# Gallus gallus SRA1 (SRA1 domain-containing protein) [A0A1D5PC97]

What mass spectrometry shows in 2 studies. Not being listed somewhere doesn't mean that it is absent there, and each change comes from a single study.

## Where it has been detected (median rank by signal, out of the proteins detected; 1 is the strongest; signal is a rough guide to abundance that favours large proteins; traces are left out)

brain; rank 3600 of 6300 (1 study)

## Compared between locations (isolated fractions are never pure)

Gallus gallus embryo cells | migrasomes (collagen) vs cell body | 1.6× lower (n=3)
Gallus gallus embryo cells | migrasomes (trypsin) vs cell body | 1.7× lower (n=2)